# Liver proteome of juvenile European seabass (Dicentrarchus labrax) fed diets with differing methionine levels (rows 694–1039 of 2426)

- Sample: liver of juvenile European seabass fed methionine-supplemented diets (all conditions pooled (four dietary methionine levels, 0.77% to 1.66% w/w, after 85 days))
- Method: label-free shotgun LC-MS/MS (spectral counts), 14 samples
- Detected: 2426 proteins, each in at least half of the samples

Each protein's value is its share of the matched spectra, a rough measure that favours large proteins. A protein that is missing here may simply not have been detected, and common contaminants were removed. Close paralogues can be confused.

Rank	Id	Protein	Amount (%)	Seen in
694	A0A8C4EP16	Acyl-CoA dehydrogenase family member 11	0.039	14/14
695	A0A8C4HV61	Spectrin beta chain	0.039	14/14
696	capzb	F-actin-capping protein subunit beta	0.039	14/14
697	camk2d1	calcium/calmodulin-dependent protein kinase	0.039	14/14
698	iqgap1	IQ motif containing GTPase activating protein 1	0.039	14/14
699	A0A8C4GLM6	Thioredoxin-dependent peroxide reductase, mitochondrial	0.039	14/14
700	rpl30	Large ribosomal subunit protein eL30	0.039	14/14
701	PSMA6	Proteasome subunit alpha type	0.039	14/14
702	add1	Alpha-adducin	0.038	14/14
703	rps8a	40S ribosomal protein S8	0.038	14/14
704	ogal	protein O-GlcNAcase	0.038	14/14
705	A0A8P4KRH1	NACHT, LRR and PYD domains-containing protein 12	0.038	14/14
706	erp44	Endoplasmic reticulum protein 44	0.038	14/14
707	LOC127362922	Collagen type VI alpha 6 chain	0.038	14/14
708	vdac3	Non-selective voltage-gated ion channel VDAC3	0.038	14/14
709	IGFBP	Cellular retinoic acid-binding protein 1	0.038	14/14
710	agpat3	Phospholipid/glycerol acyltransferase domain-containing protein	0.038	14/14
711	calcoco2	SKICH domain-containing protein	0.038	14/14
712	unm_hu7910	Aspartyl/asparaginyl beta-hydroxylase	0.038	14/14
713	lman1	Lectin, mannose-binding, 1	0.038	14/14
714	LOC127358032	Septin	0.038	14/14
715	A0A8C4F476	Large ribosomal subunit protein eL33	0.038	14/14
716	A0A8C4I5K4	Translocon-associated protein subunit delta	0.038	14/14
717	GLRX1	Glutaredoxin-1	0.038	14/14
718	A0A8C4DSE8	POTRA domain-containing protein	0.038	14/14
719	LOC127360064	Ras-related protein Rab-14	0.038	14/14
720	ENOSF1	Mitochondrial enolase superfamily member 1	0.038	14/14
721	gspt1	G1 to S phase transition 1	0.038	14/14
722	LOC127354484	Sulfurtransferase	0.038	14/14
723	sod1	Superoxide dismutase	0.038	14/14
724	snu13b	NHP2-like protein 1	0.038	14/14
725	hnrnpul1	Heterogeneous nuclear ribonucleoprotein U-like 1	0.038	14/14
726	A0A8C4FAL4	Actin-related protein 2/3 complex subunit 4	0.037	14/14
727	lman2	L-type lectin-like domain-containing protein	0.037	14/14
728	LOC127356605	Ubiquinol-cytochrome c reductase core protein 2a	0.037	14/14
729	ddx1	ATP-dependent RNA helicase	0.037	14/14
730	sec22bb	SEC22 homolog B, vesicle trafficking protein b	0.037	14/14
731	ube2nb	UBC core domain-containing protein	0.037	14/14
732	gstt1b	glutathione transferase	0.037	14/14
733	agps	Alkylglycerone-phosphate synthase	0.037	14/14
734	A0A8P4K576	rRNA 2'-O-methyltransferase fibrillarin	0.037	14/14
735	cfl2	Cofilin 2 (muscle)	0.037	14/14
736	hnrpkl	Heterogeneous nuclear ribonucleoprotein K	0.037	14/14
737	ipo7	Importin 7	0.037	14/14
738	clic5b	Chloride intracellular channel protein	0.037	14/14
739	A0A8C4HQC8	S-adenosylmethionine synthase	0.037	14/14
740	A0A8P4KAZ0	Plastin-2	0.037	14/14
741	gamt	Guanidinoacetate N-methyltransferase	0.037	14/14
742	A0A8C4IWY9	Far upstream element (FUSE) binding protein 1	0.037	14/14
743	trap1	Heat shock protein 75 kDa, mitochondrial	0.037	14/14
744	rpl18a	60S ribosomal protein L18a	0.037	14/14
745	A0A8C4IWQ0	Medium-chain specific acyl-CoA dehydrogenase, mitochondrial	0.036	14/14
746	A0A8P4G9Z0	Hcy-binding domain-containing protein	0.036	14/14
747	mccc1	Methylcrotonoyl-CoA carboxylase subunit alpha, mitochondrial	0.036	14/14
748	A0A8P4KAY0	N-ethylmaleimide-sensitive factor attachment protein, alpha b	0.036	14/14
749	llgl2	LLGL scribble cell polarity complex component 2	0.036	14/14
750	CA1	Carbonic anhydrase	0.036	14/14
751	A0A8C4E3K1	Ubiquitin carboxyl-terminal hydrolase	0.036	14/14
752	ppa1b	inorganic diphosphatase	0.036	14/14
753	HCFC1A	Host cell factor 1	0.036	14/14
754	stat1a	Signal transducer and activator of transcription	0.036	14/14
755	got1	Aspartate aminotransferase	0.036	14/14
756	ywhaba	Tyrosine 3-monooxygenase/tryptophan 5-monooxygenase activation protein, beta polypeptide a	0.036	14/14
757	pdia2	Protein disulfide-isomerase	0.036	14/14
758	gaa2	Alpha glucosidase 2	0.036	14/14
759	LOC127366573	trypsin	0.036	14/14
760	6PGDH	phosphogluconate dehydrogenase (NADP(+)-dependent, decarboxylating)	0.036	14/14
761	sec13	Protein SEC13 homolog	0.036	14/14
762	psmd14	26S proteasome non-ATPase regulatory subunit 14	0.036	14/14
763	rpl38	Large ribosomal subunit protein eL38	0.036	14/14
764	rpl14	Large ribosomal subunit protein eL14	0.036	14/14
765	CLB	C-lectin-B	0.036	14/14
766	LOC127361208	Cullin-9	0.036	14/14
767	st13	ST13 Hsp70 interacting protein	0.036	14/14
768	A0A8C4I8H1	26S proteasome non-ATPase regulatory subunit 6	0.035	14/14
769	sec63	Translocation protein SEC63 homolog	0.035	14/14
770	acads	Short-chain specific acyl-CoA dehydrogenase, mitochondrial	0.035	14/14
771	pacsin3	F-BAR domain-containing protein	0.035	14/14
772	sf3b3	Splicing factor 3B subunit 3	0.035	14/14
773	igf2bp3	Insulin-like growth factor 2 mRNA binding protein 3	0.035	14/14
774	ARL8B	ADP-ribosylation factor-like protein 8B	0.035	14/14
775	pgm3	Phosphoacetylglucosamine mutase	0.035	14/14
776	vps29	Vacuolar protein sorting-associated protein 29	0.035	14/14
777	A0A8C4DY47	Glucuronokinase with putative uridyl pyrophosphorylase	0.035	14/14
778	dlat	Acetyltransferase component of pyruvate dehydrogenase complex	0.035	14/14
779	A0A8P4G275	Glutathione peroxidase	0.035	14/14
780	snx9b	Sorting nexin	0.035	14/14
781	LOC127359917	Proteasome subunit beta	0.035	14/14
782	IDH3B	Isocitrate dehydrogenase	0.035	14/14
783	pgrmc1	Membrane-associated progesterone receptor component 1	0.035	14/14
784	acadvl	Very long-chain specific acyl-CoA dehydrogenase, mitochondrial	0.035	14/14
785	LOC127352050	Lactoylglutathione lyase	0.035	14/14
786	ybx1	Y box binding protein 1	0.035	14/14
787	hspa4a	Heat shock protein 4a	0.035	14/14
788	serpinc1	Antithrombin-III	0.035	14/14
789	hacl1	2-hydroxyacyl-CoA lyase 1	0.035	14/14
790	DLA_Ib05040	Peroxiredoxin-like 2A	0.035	13/14
791	A0A8P4KRT8	Small nuclear ribonucleoprotein Sm D1	0.035	14/14
792	lratb.1	Uncharacterized protein	0.035	14/14
793	A0A8C4E695	Bleomycin hydrolase	0.035	14/14
794	A0A8C4NVS4	Cathepsin La	0.035	14/14
795	hnrnpub	Heterogeneous nuclear ribonucleoprotein U	0.035	14/14
796	cfl1	Cofilin 1	0.035	14/14
797	pmm2	Phosphomannomutase	0.034	14/14
798	ASNA1	Guided entry of tail-anchored proteins factor 3, ATPase	0.034	14/14
799	abcf1	ATP-binding cassette sub-family F member 1	0.034	14/14
800	LOC127359132	aldose reductase	0.034	14/14
801	sel1l	Protein sel-1 homolog 1	0.034	14/14
802	f2	Prothrombin	0.034	14/14
803	ECE1	Endothelin-converting enzyme 1	0.034	14/14
804	LOC127366556	non-specific serine/threonine protein kinase	0.034	14/14
805	tat	Tyrosine aminotransferase	0.034	14/14
806	srpra	SRP receptor subunit alpha	0.034	14/14
807	LOC127377953	6-phosphofructo-2-kinase domain-containing protein	0.034	14/14
808	nnt	NAD(P) transhydrogenase, mitochondrial	0.034	14/14
809	zgc:154075	Uncharacterized protein	0.034	14/14
810	pfas	Phosphoribosylformylglycinamidine synthase	0.034	14/14
811	ddah1	Dimethylarginine dimethylaminohydrolase 1	0.034	14/14
812	asah1b	Acid ceramidase	0.034	14/14
813	LOC127357703	Catenin beta-1	0.034	14/14
814	LOC127361214	Echinoderm microtubule-associated protein-like 4	0.034	14/14
815	ABHD6	Abhydrolase domain-containing protein 6	0.033	14/14
816	drg1	Developmentally-regulated GTP-binding protein 1	0.033	14/14
817	dkc1	H/ACA ribonucleoprotein complex subunit DKC1	0.033	14/14
818	LOC127366406	2-iminobutanoate/2-iminopropanoate deaminase	0.033	14/14
819	rpl13	60S ribosomal protein L13	0.033	14/14
820	mogat3a	Acyltransferase	0.033	14/14
821	A0A8C4I9I1	Prominin 1 b	0.033	14/14
822	sec11a	Signal peptidase complex catalytic subunit SEC11	0.033	14/14
823	LOC127353444	Cytochrome P450 2F2-like	0.033	14/14
824	A0A8P4JZ39	Aly/REF export factor	0.033	14/14
825	rpl18	Ribosomal protein L18	0.033	14/14
826	mgst3a	Glutathione S-transferase 3, mitochondrial	0.033	14/14
827	FAM82B	Regulator of microtubule dynamics protein 1	0.033	14/14
828	ppm1aa	Protein phosphatase 1A	0.033	14/14
829	hibadhb	3-hydroxyisobutyrate dehydrogenase	0.033	14/14
830	zgc:153372	Arsenite methyltransferase	0.033	14/14
831	srp68	Signal recognition particle subunit SRP68	0.033	14/14
832	lta4h	Leukotriene A(4) hydrolase	0.032	14/14
833	LOC127350795	Cadherin 2, type 1, N-cadherin (neuronal)	0.032	14/14
834	si:ch211-175m2.5	Carboxymuconolactone decarboxylase-like domain-containing protein	0.032	14/14
835	LOC127372257	N-acyl-aliphatic-L-amino acid amidohydrolase	0.032	14/14
836	LOC127351028	Isocitrate dehydrogenase	0.032	14/14
837	hspa4b	Heat shock protein 4b	0.032	14/14
838	atg7	Ubiquitin-like modifier-activating enzyme ATG7	0.032	14/14
839	A0A8P4GFH9	ornithine carbamoyltransferase	0.032	14/14
840	A0A8P4JXV4	Myosin light chain kinase, smooth muscle	0.032	14/14
841	A0A8C4ICC4	Splicing factor, arginine/serine-rich 1	0.032	14/14
842	LOC127352107	Cytochrome c oxidase subunit 5A, mitochondrial	0.032	14/14
843	LOC127367357	Glutamate decarboxylase like 1	0.032	14/14
844	septin2	Septin	0.032	14/14
845	LOC127350579	Flavin-containing monooxygenase	0.032	13/14
846	LOC127376571	UDP-glucuronosyltransferase	0.032	14/14
847	dnaja2b	DnaJ homolog subfamily A member 2	0.032	14/14
848	LOC127362485	Dehydrogenase/reductase SDR family member 11	0.032	14/14
849	fga	Fibrinogen C-terminal domain-containing protein	0.032	14/14
850	LOC127351175	small monomeric GTPase	0.032	14/14
851	CMPK1	UMP-CMP kinase	0.032	14/14
852	ftr82	FinTRIM family, member 82	0.032	14/14
853	LOC127366064	Histamine N-methyltransferase	0.032	14/14
854	snx3	Sorting nexin 3	0.031	14/14
855	A0A8C4EDW4	Purine nucleoside phosphorylase	0.031	14/14
856	A0A8C4F0J1	40S ribosomal protein S25	0.031	14/14
857	plg	Plasminogen	0.031	14/14
858	LOC127351665	Isocitrate dehydrogenase	0.031	14/14
859	A0A8C4GG21	Transferrin receptor protein 1	0.031	14/14
860	LOC127376648	Ras GTPase-activating protein 1	0.031	14/14
861	A0A8C4NTU9	Serine-threonine kinase receptor-associated protein	0.031	14/14
862	A0A8C4I8X7	Acyl-CoA binding domain containing 7	0.031	14/14
863	A0A8P4KQ96	Translocon-associated protein subunit alpha	0.031	14/14
864	A0A8C4ELB3	Actin-related protein 2/3 complex subunit 3	0.031	14/14
865	LOC127365858	UDP-glucuronosyltransferase	0.031	14/14
866	A0A8C4HVC4	Structural maintenance of chromosomes protein	0.031	14/14
867	A0A8P4KD17	Signal peptidase complex subunit 2	0.031	14/14
868	ncln	BOS complex subunit NCLN	0.031	14/14
869	A0A8P4KTM9	Adducin 3	0.031	14/14
870	rps18	Small ribosomal subunit protein uS13	0.031	14/14
871	A0A8C4DEQ2	Poly(A) binding protein, cytoplasmic 4 (inducible form)	0.031	14/14
872	A0A8C4H854	Actin-related protein 2/3 complex subunit	0.031	14/14
873	RBP2	Cellular retinoic acid-binding protein 1	0.031	14/14
874	SUCLA2	Succinate--CoA ligase	0.031	14/14
875	A0A8C4NQH2	Dipeptidyl peptidase 1	0.031	14/14
876	adssl	Adenylosuccinate synthetase	0.031	14/14
877	fkbp11	peptidylprolyl isomerase	0.031	14/14
878	usp9	ubiquitinyl hydrolase 1	0.031	14/14
879	ufl1	E3 UFM1-protein ligase 1	0.031	14/14
880	flii	Protein flightless-1 homolog	0.031	14/14
881	A0A8C4DS55	malate synthase	0.03	14/14
882	ppp2r2d	Serine/threonine-protein phosphatase 2A 55 kDa regulatory subunit B	0.03	14/14
883	coro1ca	Coronin	0.03	14/14
884	gss	Glutathione synthetase	0.03	14/14
885	LOC127367833	Methylmalonate-semialdehyde/malonate-semialdehyde dehydrogenase [acylating], mitochondrial	0.03	14/14
886	LOC127356333	Aconitate hydratase, mitochondrial	0.03	14/14
887	LOC127362363	Galectin	0.03	14/14
888	upb1	Beta-ureidopropionase	0.03	14/14
889	prkaa1	5'-AMP-activated protein kinase catalytic subunit alpha-1	0.03	14/14
890	pdcd4a	Programmed cell death protein 4	0.03	14/14
891	CAPZA1	F-actin-capping protein subunit alpha	0.03	14/14
892	A0A8C4EWH0	NADH-ubiquinone oxidoreductase 75 kDa subunit, mitochondrial	0.03	14/14
893	A0A8C4HF47	Cytochrome P450 2J6	0.03	14/14
894	rpe	Ribulose-phosphate 3-epimerase	0.03	14/14
895	A0A8C4IG31	Hcy-binding domain-containing protein	0.03	14/14
896	A0A8C4E7B8	Interferon-induced protein with tetratricopeptide repeats 1-like	0.03	14/14
897	txndc17	Thioredoxin domain-containing protein 17	0.03	14/14
898	nomo	Nodal modulator 1	0.03	14/14
899	lpp	LIM domain containing preferred translocation partner in lipoma	0.03	14/14
900	pank4	4'-phosphopantetheine phosphatase	0.03	14/14
901	arhgap35a	Rho GTPase-activating protein 35	0.03	14/14
902	psma3	Proteasome subunit alpha type	0.03	14/14
903	A0A8C4IHH5	Fumarylacetoacetate hydrolase domain containing 2A	0.03	14/14
904	LOC127365047	K Homology domain-containing protein	0.03	14/14
905	efhd2	EF-hand domain-containing protein	0.029	14/14
906	LOC127354052	Cytochrome P450 4V2	0.029	14/14
907	LOC127379281	Dynactin subunit 1	0.029	14/14
908	LOC127364445	Profilin	0.029	14/14
909	A0A8C4HGC4	Coatomer subunit epsilon	0.029	14/14
910	rbbp4	Histone-binding protein RBBP4-like N-terminal domain-containing protein	0.029	14/14
911	arg1	Arginase	0.029	14/14
912	CRYM	Ketimine reductase mu-crystallin	0.029	14/14
913	A0A8P4KEN2	Sec1 family domain-containing protein 1	0.029	14/14
914	tagln	Transgelin	0.029	14/14
915	cul3b	Cullin family profile domain-containing protein	0.029	14/14
916	LOC127364742	MacroH2A.1 histone	0.029	14/14
917	A0A8C4F0G1	NTR domain-containing protein	0.029	14/14
918	arhgdia	Rho GDP-dissociation inhibitor 1	0.029	14/14
919	ugt5d1	UDP-glucuronosyltransferase	0.029	14/14
920	VAT1	Synaptic vesicle membrane protein VAT-1 homolog	0.029	14/14
921	acot11a	Acyl-coenzyme A thioesterase 11	0.029	14/14
922	LOC127361604	Kinesin-like protein	0.029	14/14
923	rps24	40S ribosomal protein S24	0.029	14/14
924	UBA5	Ubiquitin-like modifier-activating enzyme 5	0.029	14/14
925	gmps	GMP synthase [glutamine-hydrolyzing]	0.029	14/14
926	calub	Calumenin b	0.029	14/14
927	rpl32	60S ribosomal protein L32	0.029	14/14
928	A0A8C4I4B9	Crystallin J1C	0.028	14/14
929	epn1a	Epsin 1a	0.028	13/14
930	COX2	Cytochrome c oxidase subunit 2	0.028	14/14
931	LOC127364020	Beta-glucuronidase	0.028	14/14
932	purbb	Purine-rich element binding protein Bb	0.028	14/14
933	crk	Adapter molecule crk	0.028	14/14
934	dpysl2b	Dihydropyrimidinase like 2b	0.028	14/14
935	rock1	Rho-associated protein kinase	0.028	14/14
936	GLUT-2	Solute carrier family 2 facilitated glucose transporter member 2	0.028	14/14
937	A0A8C4ILJ6	Fibronectin type-III domain-containing protein 3A	0.028	14/14
938	EIF3J	Eukaryotic translation initiation factor 3 subunit J	0.028	14/14
939	A0A8C4E587	Dehydrogenase/reductase (SDR family) member 4	0.028	14/14
940	ccdc47	PAT complex subunit CCDC47	0.028	14/14
941	LOC127362013	Eukaryotic translation elongation factor 2b	0.028	14/14
942	eea1	Early endosome antigen 1	0.028	14/14
943	CPB1	Carboxypeptidase B	0.028	13/14
944	atp5pd	ATP synthase subunit d, mitochondrial	0.028	14/14
945	snx4	PX domain-containing protein	0.028	14/14
946	decr1	2,4-dienoyl-CoA reductase [(3E)-enoyl-CoA-producing], mitochondrial	0.028	14/14
947	SH3GLB1	Endophilin-B1	0.027	14/14
948	ogdha	2-oxoglutarate dehydrogenase complex component E1	0.027	14/14
949	asns	Asparagine synthetase [glutamine-hydrolyzing]	0.027	14/14
950	akr1a1b	alcohol dehydrogenase (NADP(+))	0.027	14/14
951	COQ6	Ubiquinone biosynthesis monooxygenase COQ6, mitochondrial	0.027	14/14
952	echdc2	Enoyl CoA hydratase domain containing 2	0.027	14/14
953	ctsf	Cathepsin F	0.027	14/14
954	glb1l	Beta-galactosidase	0.027	14/14
955	ruvbl2	RuvB-like helicase	0.027	14/14
956	rtraf	RNA transcription, translation and transport factor protein	0.027	14/14
957	A0A8C4HHS9	CCR4-NOT transcription complex subunit 1	0.027	14/14
958	A0A8C4H2H0	acylaminoacyl-peptidase	0.027	14/14
959	A0A8P4K057	VPS26, retromer complex component B	0.027	14/14
960	LOC127351039	chymotrypsin	0.027	13/14
961	A0A8P4FY27	Dynein cytoplasmic 1 heavy chain 1	0.027	14/14
962	LOC127359033	C-type lectin domain-containing protein	0.027	14/14
963	hnrnpa1b	RRM domain-containing protein	0.027	14/14
964	prss59	Serine protease 59, putative	0.027	14/14
965	LOC127372349	Tropomyosin alpha-4 chain	0.027	14/14
966	igf2bp2a	Insulin-like growth factor 2 mRNA binding protein 2a	0.027	14/14
967	dhcr24	Delta(24)-sterol reductase	0.027	14/14
968	gda	Guanine deaminase	0.027	14/14
969	stk26	non-specific serine/threonine protein kinase	0.026	14/14
970	zgc:63587	Septin	0.026	14/14
971	dbnlb	Drebrin-like b	0.026	14/14
972	serpinh1a	Serpin H1	0.026	14/14
973	xpo1a	Exportin-1	0.026	14/14
974	A0A8P4K567	Methyltransferase type 11 domain-containing protein	0.026	14/14
975	DCTN2	Dynactin subunit 2	0.026	14/14
976	atp8a2	Phospholipid-transporting ATPase	0.026	13/14
977	dnajb11	DnaJ homolog subfamily B member 11	0.026	14/14
978	phb2b	Prohibitin	0.026	14/14
979	ASL	Argininosuccinate lyase	0.026	14/14
980	cp	Hephaestin	0.026	14/14
981	ugp2b	UTP--glucose-1-phosphate uridylyltransferase	0.026	14/14
982	rpl5a	Large ribosomal subunit protein uL18	0.026	14/14
983	LOC127374539	EGF-like domain-containing protein	0.026	14/14
984	LOC127377285	RNA binding motif protein 39b	0.026	14/14
985	LOC127368456	Serpin domain-containing protein	0.026	14/14
986	LOC127351145	Small ribosomal subunit protein eS17	0.026	14/14
987	LOC127364138	Transgelin	0.026	14/14
988	mlycd	Malonyl-CoA decarboxylase, mitochondrial	0.026	14/14
989	plbd1a	Phospholipase B-like	0.026	14/14
990	bcap31	Endoplasmic reticulum transmembrane protein	0.026	14/14
991	eif2s2	Eukaryotic translation initiation factor 2 subunit 2	0.026	14/14
992	si:dkey-69o16.5	Alpha-aspartyl dipeptidase	0.026	14/14
993	LOC127367896	Alpha-galactosidase	0.026	14/14
994	g3bp2a	G3BP stress granule assembly factor 2a	0.026	14/14
995	hmgcl	hydroxymethylglutaryl-CoA lyase	0.026	14/14
996	prkacaa	cAMP-dependent protein kinase catalytic subunit alpha	0.026	14/14
997	sfpq	Splicing factor proline/glutamine-rich	0.026	14/14
998	LOC127352478	Cytochrome c domain-containing protein	0.026	14/14
999	LOC127366032	Histamine N-methyltransferase	0.026	14/14
1000	cluha	Clustered mitochondria protein homolog	0.026	14/14
1001	atad3	AAA+ ATPase domain-containing protein	0.026	14/14
1002	atp5fa1	ATP synthase subunit alpha	0.026	14/14
1003	A0A8C4F577	Fructose-bisphosphate aldolase	0.026	14/14
1004	faf2	FAS-associated factor 2	0.026	14/14
1005	uqcrfs1	Cytochrome b-c1 complex subunit Rieske, mitochondrial	0.026	14/14
1006	UDP	UDP-glucuronosyltransferase	0.026	14/14
1007	cahz	Carbonic anhydrase	0.025	14/14
1008	A0A8P4KL75	Importin N-terminal domain-containing protein	0.025	14/14
1009	NIPSNAP3B	Nipsnap homolog 3A	0.025	14/14
1010	itih2	Inter-alpha-trypsin inhibitor heavy chain 2	0.025	14/14
1011	A0A8P4G1F3	Phospholysine phosphohistidine inorganic pyrophosphate phosphatase	0.025	14/14
1012	calm2a	EF-hand domain-containing protein	0.025	14/14
1013	opa1	Dynamin-like GTPase OPA1, mitochondrial	0.025	14/14
1014	slc25a4	ADP/ATP translocase	0.025	14/14
1015	aimp1a	Aminoacyl tRNA synthetase complex interacting multifunctional protein 1a	0.025	14/14
1016	ivd	Isovaleryl-CoA dehydrogenase, mitochondrial	0.025	14/14
1017	A0A8C4II33	Plastin-3	0.025	14/14
1018	A0A8P4KFX3	W2 domain-containing protein	0.025	14/14
1019	cap1	C-CAP/cofactor C-like domain-containing protein	0.025	14/14
1020	LOC127379365	Regulator of microtubule dynamics protein 2	0.025	14/14
1021	PCNA	DNA sliding clamp PCNA	0.025	13/14
1022	mlec	Malectin	0.025	14/14
1023	PHKG2	phosphorylase kinase	0.025	14/14
1024	myl12.1	Myosin, light chain 12, genome duplicate 1	0.025	14/14
1025	cps1	Carbamoyl-phosphate synthase [ammonia], mitochondrial	0.025	13/14
1026	ptbp1a	Polypyrimidine tract binding protein 1a	0.025	14/14
1027	uchl5	Ubiquitin carboxyl-terminal hydrolase	0.025	14/14
1028	atp2b1a	Calcium-transporting ATPase	0.025	14/14
1029	pitpnb	Phosphatidylinositol transfer protein beta isoform	0.025	14/14
1030	gtpbp1l	GTP-binding protein 1	0.025	14/14
1031	LOC127372499	Ras-related protein Rab-7a	0.025	14/14
1032	sdf2l1	MIR domain-containing protein	0.025	14/14
1033	ufm1	Ubiquitin-fold modifier 1	0.025	14/14
1034	fn1b	Fibronectin	0.025	14/14
1035	acss2l	Acetyl-coenzyme A synthetase, cytoplasmic	0.025	14/14
1036	EIF3F	Eukaryotic translation initiation factor 3 subunit F	0.025	14/14
1037	LOC127367673	Dolichyl-diphosphooligosaccharide--protein glycosyltransferase subunit STT3B	0.024	14/14
1038	A0A8C4DL63	Alpha-MPP	0.024	14/14
1039	A0A8C4EEE6	Dual specificity mitogen-activated protein kinase kinase 2	0.024	14/14